## Sterol carrier protein 2 (SCP2) in Felis catus

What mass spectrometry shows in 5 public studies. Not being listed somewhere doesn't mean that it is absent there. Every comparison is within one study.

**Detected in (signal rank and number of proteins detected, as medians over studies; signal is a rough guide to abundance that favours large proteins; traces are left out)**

renal cortex	#17 of 2600 (1 study)
renal medulla	#27 of 2400 (1 study)
brain	#520 of 1300 (1 study)
oocytes	#1200 of 3200 (1 study)
skeletal muscle	#940 of 2100 (1 study)

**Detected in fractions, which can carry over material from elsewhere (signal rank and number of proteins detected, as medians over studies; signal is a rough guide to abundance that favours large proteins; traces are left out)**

kidney, amyloid fibril extract	#12 of 390 (1 study)